fpr, Ferredoxin--NADP reductase in Bordetella pertussis

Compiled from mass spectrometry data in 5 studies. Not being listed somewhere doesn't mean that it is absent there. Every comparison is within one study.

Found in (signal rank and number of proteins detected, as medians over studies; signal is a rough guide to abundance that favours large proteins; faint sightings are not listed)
* cultured cells — no. 660 of 1500 (3 studies, 280 to 690)

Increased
* Bordetella pertussis Tohama I cultured in Steiner-Scholte medium | hfq deletion vs wild type, both in iron-depleted medium | 5.8× (n=4)
* Bordetella pertussis Tohama I cultured in Steiner-Scholte medium | iron-depleted vs iron-replete medium, wild type | quantified only in WT iron-depleted (n=4)
* Bordetella pertussis Tohama I cultured in Steiner-Scholte medium | iron-depleted vs iron-replete medium, hfq mutant | quantified only in hfq mutant iron-depleted (n=4)
* Bordetella pertussis Tohama I cells from batch bioreactor cultures in chemically defined Stainer-Scholte-derived medium | 18 h 45 min vs 12 h of batch culture | 1.6× (n=3)